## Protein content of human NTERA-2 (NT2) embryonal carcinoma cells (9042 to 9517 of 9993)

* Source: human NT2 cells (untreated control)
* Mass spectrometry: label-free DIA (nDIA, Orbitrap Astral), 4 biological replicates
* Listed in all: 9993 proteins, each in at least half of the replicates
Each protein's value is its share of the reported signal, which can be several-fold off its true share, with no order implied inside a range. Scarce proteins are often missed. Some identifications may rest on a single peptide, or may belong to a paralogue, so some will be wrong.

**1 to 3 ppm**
* ABCA1
* ADAMTSL4
* ADCY5
* ADCYAP1R1
* ADGRG2
* ADRA2A
* AGO4
* AKNA
* ALOX15
* ANKIB1
* ANKLE1
* ANKRD61
* ANKS3
* AP5M1
* ARFGEF3
* ARL4A
* ASTN2
* ATP23
* AZI2
* B3GALNT1
* B4GALT6
* BAHCC1
* BCDIN3D
* BEND5
* BFAR
* BHMT
* BMAL1
* BMP1
* BSND
* BTBD8
* BTN2A2
* C12orf60
* C1orf21
* C1QL1
* C1QL4
* C2orf42
* C4orf46
* C5orf24
* CACNB2
* CAMK2N2
* CASKIN1
* CCDC120
* CCDC28A
* CCDC34
* CCDC61
* CCNQ
* CCPG1
* CCR9
* CDC14A
* CDCA7
* CDH6
* CDIP1
* CEP112
* CEP162
* CEP164
* CEP63
* CEP68
* CFAP97
* CHRNA5
* CHST13
* CHST6
* CIB1
* CIBAR1
* CINP
* CLCN4
* CLDN10
* CLDN11
* CLSTN3
* COL1A2
* COL20A1
* COLEC12
* COP1
* COX10
* COX14
* COX8A
* CPNE7
* CPZ
* CREB3L2
* CREB5
* CREBZF
* CRIPT
* CRISPLD1
* CRY1
* CSPP1
* CUEDC1
* DCAF17
* DCAF4
* DDX25
* DET1
* DGCR2
* DGCR6
* DMTN
* DNAH1
* DNAJC30
* DNAL1
* DOC2A
* DPF1
* DPP10
* DPPA3
* DRAXIN
* DUSP14
* E2F3
* E2F7
* E2F8
* EBI3
* EEF2KMT
* EEIG2
* EFNA5
* EIF2AK1
* ELOVL7
* ENDOV
* EP400P1
* EPHA3
* EPHX3
* ERFE
* ERICH5
* ERN1
* ERVK3-1
* ESRRB
* FAAP24
* FAM110B
* FAM20C
* FAM216A
* FANCC
* FANCM
* FBXL14
* FBXL2
* FBXO10
* FBXO46
* FBXW5
* FEM1A
* FIBCD1
* FNIP1
* FOLH1
* FOXD3
* FOXO3
* FRAT2
* FRS2
* FRS3
* FRY
* FUT10
* GAB2
* GABRA1
* GALNT10
* GALNT4
* GAREM2
* GAS2L3
* GINM1
* GLRX2
* GLS2
* GMCL1
* GMFG
* GNA14
* GNG3
* GRIN2A
* GSTM4
* GTDC1
* GTF3A
* GTF3C6
* GUCD1
* H1-6
* HAGHL
* HAPLN1
* HBQ1
* HELQ
* HIGD2A
* HINFP
* HNRNPA1L2
* HPD
* HS6ST2
* HSP90AA4P
* IFT43
* IGFBPL1
* IGSF9
* INO80B
* INO80D
* IQCE
* IRF2
* ITGB3BP
* JAG1
* JMJD8
* JRK
* KATNIP
* KCNA6
* KCNAB2
* KCNJ8
* KDM4D
* KIAA0232
* KIAA1586
* KIZ
* KLHL24
* KMT5C
* KRT222
* LARGE1
* LHFPL4
* LIN7B
* LIPT2
* LPAR2
* LRFN4
* LRP5
* LRRC15
* LRRC45
* LSM10
* LZTS3
* MAFK
* MAGI2
* MAN1A1
* MAP2K5
* MAP6
* MAPK8IP1
* MBOAT1
* MBTPS2
* MDM1
* MDM2
* MET
* MFSD14B
* MFSD3
* MIEF2
* MIGA2
* MIIP
* MPV17L
* MPZL3
* MRAS
* MRNIP
* MSANTD4
* MTMR7
* MYH2
* MYMX
* MYNN
* NAP1L3
* NCALD
* NCAN
* NDST2
* NELL2
* NIN
* NLGN1
* NPR1
* NPW
* NRIP1
* NRIP3
* NSG1
* OCC1
* OGDHL
* OGFRL1
* ORAI1
* OTUD3
* P2RX4
* PABPC1L2A
* PABPC5
* PAK3
* PALB2
* PAPPA
* PARP8
* PBX3
* PCDHGC3
* PCED1B
* PET117
* PEX10
* PGBD1
* PGBD3
* PHETA2
* PIGM
* PIK3R3
* PIM1
* PKIB
* PLA2G3
* PLA2G6
* PLEKHA3
* PLEKHA7
* PLEKHG4B
* PLEKHH2
* PLEKHJ1
* PLEKHM1
* PNPLA7
* POMT2
* PPP1R14A
* PPP1R15B
* PPP1R17
* PPP1R1B
* PPP1R3B
* PPP2R5B
* PPRC1
* PPTC7
* PRDM11
* PRIMPOL
* PRRG3
* PSKH1
* PTCH1
* PTPDC1
* PVALB
* PXYLP1
* PYURF
* R3HDM4
* RAB40B
* RAD51D
* RAD52
* RADIL
* RARA
* RASGRP2
* RASL11B
* RBAK
* RC3H2
* REX1BD
* RFXANK
* RGL2
* RGS3
* RGS7
* RHOD
* RHOF
* RIT1
* RNASEL
* RNF130
* RNF135
* RNF7
* RNFT1
* RPUSD1
* RTKN2
* RUBCN
* RWDD2A
* SCNN1A
* SDCCAG8
* SELENOM
* SEMA5A
* SERAC1
* SERINC3
* SERPINA2
* SFMBT1
* SGK3
* SH2B3
* SH2D5
* SH3BP5
* SHROOM4
* SIMC1
* SLC25A26
* SLC26A11
* SLC35D1
* SLC35D2
* SLC4A11
* SLC4A8
* SLC6A11
* SLC6A9
* SLC7A14
* SLC9A6
* SMIM1
* SMPD1
* SMPD2
* SNAPC5
* SOX11
* SOX4
* SPA17
* SPHK1
* SREK1IP1
* SRPX
* SRSF12
* SSX2IP
* ST3GAL6
* ST7L
* STC1
* STC2
* STEAP2
* STK36
* STRA6
* STRADB
* STX1B
* SYDE2
* SYN3
* TAF11
* TAPT1
* TBC1D32
* TBKBP1
* TEC
* TFDP2
* TJP3
* TM2D1
* TMCO4
* TMEM102
* TMEM129
* TMEM161B
* TMEM163
* TMEM208
* TMEM242
* TMEM47
* TMEM51
* TMEM53
* TMEM67
* TMEM98
* TMOD2
* TNFRSF21
* TNK1
* TOB2
* TPGS1
* TPGS2
* TRAF1
* TRAK1
* TRAK2
* TRIM55
* TRIM68
* TRMT44
* TSPAN33
* TUB
* TUBD1
* UBE2E3
* ULBP3
* UNC13D
* UVSSA
* VCPKMT
* VSIG10
* VWA1
* WDR25
* WDR53
* XYLT1
* ZBTB24
* ZBTB34
* ZBTB4
* ZBTB44
* ZC3H6
* ZCCHC12
* ZDBF2
* ZDHHC12
* ZEB1
* ZFHX2
* ZFP37
* ZFP62
* ZFP90
* ZFPM1
* ZHX1
* ZKSCAN2
* ZMAT3
* ZMAT4
* ZNF100
* ZNF12
* ZNF14
* ZNF16
* ZNF180
* ZNF184
* ZNF208
* ZNF212
* ZNF250
* ZNF260
* ZNF280B
* ZNF34
* ZNF35
* ZNF395
* ZNF420
* ZNF431
* ZNF480
* ZNF492
* ZNF518A
* ZNF551
* ZNF560
* ZNF564
* ZNF576
* ZNF578
* ZNF595
* ZNF597
* ZNF616
* ZNF623
* ZNF653
* ZNF669
* ZNF675
* ZNF69
* ZNF7
* ZNF708
* ZNF71
* ZNF770
* ZNF776
* ZNF784
* ZNF808
* ZNF835
* ZNF91
* ZRANB3
* ZRSR2
* ZSCAN31
* ZSCAN5A
* ZSWIM1
* ZSWIM3